**At1g65020 (At1g65020), Arabidopsis thaliana**

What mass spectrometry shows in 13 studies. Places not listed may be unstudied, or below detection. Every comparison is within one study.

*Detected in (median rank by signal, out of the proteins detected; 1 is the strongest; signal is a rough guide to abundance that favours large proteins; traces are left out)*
seed: #1500 of 7800 (1 study)
root: #1800 of 7100 (4 studies, 1200 to 2500)
mature pollen: #2100 of 3700 (1 study)
seedling: #2500 of 5400 (3 studies, 2200 to 3200)
shoot: #3500 of 6100 (2 studies, 2900 to 4000)
whole plant: #5200 of 8500 (2 studies, 4600 to 5800)

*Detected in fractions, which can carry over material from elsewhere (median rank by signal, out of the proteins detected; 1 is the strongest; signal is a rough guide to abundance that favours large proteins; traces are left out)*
seed, monosomes: #1200 of 6300 (1 study)
seed, polysomes: #1200 of 5300 (1 study)

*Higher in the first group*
3-day-old Arabidopsis thaliana seedlings; bpg2 mutant with heterozygous uS10c deletion vs wild type: 6.4× (n=3)
shoots of 14-day-old Arabidopsis thaliana seedlings grown on MS Gelzan plates; proUBQ10::sfGFP-MfnG (OMY-producing) vs wild type: 1.7× (n=3)

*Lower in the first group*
seeds of Arabidopsis thaliana accession Cvi-0; imbibed (48 h) vs after-ripened seeds, monosomal fraction: 1.9× (n=3)
Arabidopsis thaliana Col-0 plants; carbon starvation vs control with carbon: 2× (n=4)
Arabidopsis thaliana Col-0 plants; nitrogen starvation vs control with nitrogen: 2.6× (n=4)
Arabidopsis thaliana plants; nitrogen starvation vs control with nitrogen, in atg7 knockout: 1.6× (n=4)
Arabidopsis thaliana plants; carbon starvation vs control with carbon, in atg8 nine-gene mutant: 2× (n=4)

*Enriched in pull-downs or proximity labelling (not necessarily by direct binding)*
streptavidin pull-downs of biotinylated proteins from 4-day-old Arabidopsis thaliana seedlings; PNET1-TurboID pull-down vs wild type: quantified only in PNET1-TurboID (n=2)